## BT_1784, DUF4286 family protein in Bacteroides thetaiotaomicron

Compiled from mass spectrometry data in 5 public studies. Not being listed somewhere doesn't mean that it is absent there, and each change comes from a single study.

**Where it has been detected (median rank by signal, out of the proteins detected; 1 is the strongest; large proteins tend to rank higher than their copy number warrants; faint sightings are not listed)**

  cultured cells (Bacteroides thetaiotaomicron with Agathobacter rectalis) [no. 220 of 2000 (1 study)]
  cultured cells [no. 420 of 1900 (4 studies, 320 to 600)]

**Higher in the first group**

  Bacteroides thetaiotaomicron VPI-5482 cultures in minimal medium | egg-white protein vs glucose as sole carbon source | 3.1× (n=3)
  Bacteroides thetaiotaomicron VPI-5482 cultures in minimal medium | mucin vs glucose as sole carbon source | 3× (n=3)
  Bacteroides thetaiotaomicron VPI-5482 cultures in minimal medium | soy protein vs glucose as sole carbon source | 2.8× (n=3)
  Bacteroides thetaiotaomicron VPI-5482 cultures in minimal medium | egg-white protein vs yeast protein as sole carbon source | 2.1× (n=4)
  total membrane fraction of Bacteroides thetaiotaomicron VPI-5482 cultured anaerobically in rich medium | bamH deletion vs wild type | 1.9× (n=3)
  Bacteroides thetaiotaomicron grown anaerobically in mGAM medium | co-culture with Agathobacter rectalis vs mono-culture | 2.1× (n=4)
  whole cells of Bacteroides thetaiotaomicron VPI-5482 | BT1221 (G6PDH) deletion vs wild type | 3× (n=6)